**Canis lupus MIEN1 (Migration and invasion enhancer 1)**

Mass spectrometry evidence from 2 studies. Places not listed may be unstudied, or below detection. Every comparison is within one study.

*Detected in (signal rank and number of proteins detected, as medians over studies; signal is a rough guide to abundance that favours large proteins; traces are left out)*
• endothelial colony-forming cells; no. 3300 of 7200 (1 study)

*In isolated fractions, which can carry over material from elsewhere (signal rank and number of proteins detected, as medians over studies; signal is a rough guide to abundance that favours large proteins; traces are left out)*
• cecum, mucus; no. 730 of 2700 (1 study)
• proximal colon, mucus; no. 810 of 3200 (1 study)
• distal colon, mucus; no. 890 of 3600 (1 study)